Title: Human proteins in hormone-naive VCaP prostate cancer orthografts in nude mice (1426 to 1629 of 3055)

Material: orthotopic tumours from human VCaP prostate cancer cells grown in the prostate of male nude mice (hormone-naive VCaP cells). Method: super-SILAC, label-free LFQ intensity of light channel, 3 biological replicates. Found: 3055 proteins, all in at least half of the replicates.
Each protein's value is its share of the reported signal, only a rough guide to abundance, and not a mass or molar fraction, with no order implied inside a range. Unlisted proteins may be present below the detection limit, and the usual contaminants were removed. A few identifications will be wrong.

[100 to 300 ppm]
symbol,name
ACP6,Lysophosphatidic acid phosphatase type 6
AGR3,Anterior gradient protein 3
ATM,Serine-protein kinase ATM
CAPRIN1,Caprin-1
CISD3,"CDGSH iron-sulfur domain-containing protein 3, mitochondrial"
CLSTN1,Calsyntenin-1
COPG1,Coatomer subunit gamma-1
CYBC1,Cytochrome b-245 chaperone 1
CYP4F11,Cytochrome P450 4F11
DDX52,Probable ATP-dependent RNA helicase DDX52
DNAJC17,DnaJ homolog subfamily C member 17
DSN1,Kinetochore-associated protein DSN1 homolog
DUS1L,tRNA-dihydrouridine(16/17) synthase [NAD(P)(+)]-like
EP400,E1A-binding protein p400
FANCI,Fanconi anemia group I protein
FASTKD5,"FAST kinase domain-containing protein 5, mitochondrial"
FDFT1,Squalene synthase
FTO,Alpha-ketoglutarate-dependent dioxygenase FTO
GDF15,Growth/differentiation factor 15
GNPDA2,Glucosamine-6-phosphate deaminase 2
GRK2,Beta-adrenergic receptor kinase 1
HEBP2,Heme-binding protein 2
HOOK1,Protein Hook homolog 1
IRF2BP1,Interferon regulatory factor 2-binding protein 1
KIF21A,Kinesin-like protein KIF21A
KPNA2,Importin subunit alpha-1
LTN1,E3 ubiquitin-protein ligase listerin
MEPCE,7SK snRNA methylphosphate capping enzyme
MORC3,MORC family CW-type zinc finger protein 3
MRPL33,Large ribosomal subunit protein bL33m
MRRF,"Ribosome-recycling factor, mitochondrial"
MTREX,Exosome RNA helicase MTR4
MTX2,Metaxin-2
NDUFB1,NADH dehydrogenase [ubiquinone] 1 beta subcomplex subunit 1
NDUFB5,"NADH dehydrogenase [ubiquinone] 1 beta subcomplex subunit 5, mitochondrial"
NEK9,Serine/threonine-protein kinase Nek9
NGDN,Neuroguidin
PAK4,Serine/threonine-protein kinase PAK 4
PCYOX1L,Prenylcysteine oxidase 1-like
PRPF6,Pre-mRNA-processing factor 6
PTRHD1,Putative peptidyl-tRNA hydrolase PTRHD1
RARS2,"Probable arginine--tRNA ligase, mitochondrial"
RBM4,RNA-binding protein 4
REXO2,"Oligoribonuclease, mitochondrial"
SEC24B,Protein transport protein Sec24B
SEC62,Translocation protein SEC62
SGTA,Small glutamine-rich tetratricopeptide repeat-containing protein alpha
SHTN1,Shootin-1
SIGMAR1,Sigma non-opioid intracellular receptor 1
SLC3A2,Amino acid transporter heavy chain SLC3A2
SMPD4,Sphingomyelin phosphodiesterase 4
ST14,Suppressor of tumorigenicity 14 protein
TMED7/TICAM2,Transmembrane emp24 domain-containing protein 7
TOMM22,Mitochondrial import receptor subunit TOM22 homolog
TOR1AIP2,Torsin-1A-interacting protein 2
TRIP13,Pachytene checkpoint protein 2 homolog
TSTD1,Thiosulfate:glutathione sulfurtransferase
UBE3A,Ubiquitin-protein ligase E3A
UBL4A,Ubiquitin-like protein 4A
UBXN7,UBX domain-containing protein 7
VIRMA,Protein virilizer homolog
VTA1,Vacuolar protein sorting-associated protein VTA1 homolog
WDHD1,WD repeat and HMG-box DNA-binding protein 1
XPC,DNA repair protein complementing XP-C cells

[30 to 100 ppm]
symbol,description
ALG1,Chitobiosyldiphosphodolichol beta-mannosyltransferase
ALG2,"Alpha-1,3/1,6-mannosyltransferase ALG2"
ANAPC2,Anaphase-promoting complex subunit 2
APP,Amyloid-beta precursor protein
AQR,RNA helicase aquarius
ARCN1,Coatomer subunit delta
ARFGEF1,Brefeldin A-inhibited guanine nucleotide-exchange protein 1
ARHGEF1,Rho guanine nucleotide exchange factor 1
ASPSCR1,Tether containing UBX domain for GLUT4
AVL9,Late secretory pathway protein AVL9 homolog
B2M,Beta-2-microglobulin
B3KWJ0,"cDNA FLJ43147 fis, clone CTONG3008639, highly similar to Absent in melanoma 1 protein"
B4DGR9,"Creatine kinase U-type, mitochondrial"
BCL2L13,Bcl-2-like protein 13
BOLA2,BolA-like protein 2
BPNT1,"3'(2'),5'-bisphosphate nucleotidase 1"
BRD3,Bromodomain-containing protein 3
BRI3BP,BRI3-binding protein
CD59,CD59 glycoprotein
CDCP1,CUB domain-containing protein 1
CGGBP1,CGG triplet repeat-binding protein 1
CHAMP1,Chromosome alignment-maintaining phosphoprotein 1
CHLSN,Protein cholesin
CLPB,Mitochondrial disaggregase
CLUH,Clustered mitochondria protein homolog
CMAS,N-acylneuraminate cytidylyltransferase
COQ7,"NADPH-dependent 3-demethoxyubiquinone 3-hydroxylase, mitochondrial"
COX7A2L,"Cytochrome c oxidase subunit 7A2-like, mitochondrial"
CTTN,Src substrate cortactin
CUL4B,Cullin-4B
CUL5,Cullin-5
CYFIP1,Cytoplasmic FMR1-interacting protein 1
DCAF13,DDB1- and CUL4-associated factor 13
DCTPP1,dCTP pyrophosphatase 1
DHX36,ATP-dependent DNA/RNA helicase DHX36
DIAPH2,Protein diaphanous homolog 2
DNAJC9,DnaJ homolog subfamily C member 9
DNTTIP1,Deoxynucleotidyltransferase terminal-interacting protein 1
EIF2D,Eukaryotic translation initiation factor 2D
EPB41,Protein 4.1
EWSR1,EWS RNA binding protein 1
EXOSC5,Exosome complex component RRP46
EXOSC6,Exosome complex component MTR3
FAM98B,Protein FAM98B
FTSJ3,pre-rRNA 2'-O-ribose RNA methyltransferase FTSJ3
GM2A,Ganglioside GM2 activator
GMDS,"GDP-mannose 4,6 dehydratase"
GNA11,Guanine nucleotide-binding protein subunit alpha-11
GOLIM4,Golgi integral membrane protein 4
GPKOW,G-patch domain and KOW motifs-containing protein
HAGH,"Hydroxyacylglutathione hydrolase, mitochondrial"
HAT1,Histone acetyltransferase type B catalytic subunit
HCCS,Holocytochrome c-type synthase
HEMK2,Methyltransferase HEMK2
HNRNPH2,Heterogeneous nuclear ribonucleoprotein H2
HOOK2,Protein Hook homolog 2
IPO8,Importin-8
ITGAV,Integrin alpha-V
KDSR,3-ketodihydrosphingosine reductase
KIF13B,Kinesin-like protein KIF13B
KYAT3,Kynurenine--oxoglutarate transaminase 3
LAMA5,Laminin subunit alpha-5
LIG1,DNA ligase 1
LTA4H,Leukotriene A-4 hydrolase
LYRM7,Complex III assembly factor LYRM7
MDK,Midkine
METAP1,Methionine aminopeptidase 1
MIPEP,Mitochondrial intermediate peptidase
MPHOSPH10,U3 small nucleolar ribonucleoprotein protein MPP10
MPHOSPH8,M-phase phosphoprotein 8
MRPL10,Large ribosomal subunit protein uL10m
MRPL20,Large ribosomal subunit protein bL20m
MRPL30,Large ribosomal subunit protein uL30m
MRPS11,Small ribosomal subunit protein uS11m
MRPS14,Small ribosomal subunit protein uS14m
MRPS33,Small ribosomal subunit protein mS33
MRPS34,Small ribosomal subunit protein mS34
MSH6,DNA mismatch repair protein Msh6
MTIF2,"Translation initiation factor IF-2, mitochondrial"
MTX1,Metaxin-1
NCBP3,Nuclear cap-binding protein subunit 3
NCOR2,Nuclear receptor corepressor 2
NDUFC2/NDUFC2-KCTD14,NADH dehydrogenase [ubiquinone] 1 subunit C2
NELFCD,Negative elongation factor C/D
NFS1,Cysteine desulfurase
NHERF1,Na(+)/H(+) exchange regulatory cofactor NHE-RF1
NOC4L,Nucleolar complex protein 4 homolog
NSL1,Kinetochore-associated protein NSL1 homolog
NUP85,Nuclear pore complex protein Nup85
OTUD6B,Deubiquitinase OTUD6B
PAAF1,Proteasomal ATPase-associated factor 1
PBK,Lymphokine-activated killer T-cell-originated protein kinase
PGM3,Phosphoacetylglucosamine mutase
PHF3,PHD finger protein 3
PIGW,Glucosaminyl-phosphatidylinositol-acyltransferase PIGW
POLR1E,DNA-directed RNA polymerase I subunit RPA49
PRIM2,DNA primase large subunit
PRKD1,Serine/threonine-protein kinase D1
PRXL2A,Peroxiredoxin-like 2A
PSMA6,Proteasome subunit alpha type-6
PSMF1,Proteasome inhibitor PI31 subunit
PTPA,Serine/threonine-protein phosphatase 2A activator
PUF60,Poly(U)-binding-splicing factor PUF60
QTRT1,Queuine tRNA-ribosyltransferase catalytic subunit 1
RALBP1,RalA-binding protein 1
RARS1,"Arginine--tRNA ligase, cytoplasmic"
RIC8A,Chaperone Ric-8A
RPS19,Small ribosomal subunit protein eS19
RPS21,Small ribosomal subunit protein eS21
RPS6KB2,Ribosomal protein S6 kinase beta-2
RUSF1,RUS family member 1
SCAF4,SR-related and CTD-associated factor 4
SF3A1,Splicing factor 3A subunit 1
SIPA1L3,Signal-induced proliferation-associated 1-like protein 3
SLC25A12,"Electrogenic aspartate/glutamate antiporter SLC25A12, mitochondrial"
SLC44A2,Choline transporter-like protein 2
SLC7A1,High affinity cationic amino acid transporter 1
SOAT1,Sterol O-acyltransferase 1
SRPK1,SRSF protein kinase 1
STX18,Syntaxin-18
SUGT1,Protein SGT1 homolog
TBC1D23,TBC1 domain family member 23
TELO2,Telomere length regulation protein TEL2 homolog
TEX264,Testis-expressed protein 264
TMEM30A,Cell cycle control protein 50A
TMEM41B,Transmembrane protein 41B
TMEM87B,Transmembrane protein 87B
TRMT5,tRNA (guanine(37)-N(1))-methyltransferase
TTC19,"Tetratricopeptide repeat protein 19, mitochondrial"
TUBGCP2,Gamma-tubulin complex component 2
UAP1L1,UDP-N-acetylhexosamine pyrophosphorylase-like protein 1
UBAP2,Ubiquitin-associated protein 2
UBE2O,(E3-independent) E2 ubiquitin-conjugating enzyme
UBE2T,Ubiquitin-conjugating enzyme E2 T
UBR5,E3 ubiquitin-protein ligase UBR5
UTP11,Probable U3 small nucleolar RNA-associated protein 11
WDR77,Methylosome protein WDR77
ZNF331,Zinc finger protein 331
ZNF649,Zinc finger protein 649
ZNHIT2,Zinc finger HIT domain-containing protein 2